**PBANKA_1422700, superoxide dismutase in Plasmodium berghei**

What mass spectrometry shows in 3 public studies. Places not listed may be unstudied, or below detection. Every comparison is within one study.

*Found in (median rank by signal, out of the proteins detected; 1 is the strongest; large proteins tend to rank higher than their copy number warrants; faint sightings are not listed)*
* zygotes	no. 160 of 1200 (1 study)
* schizonts	no. 480 of 1800 (1 study)
* salivary gland (Anopheles gambiae with Plasmodium berghei)	no. 1200 of 3000 (1 study)

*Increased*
* Plasmodium berghei infection vs uninfected [salivary glands of adult female Anopheles gambiae mosquitoes]: quantified only in P. berghei infected (n=3)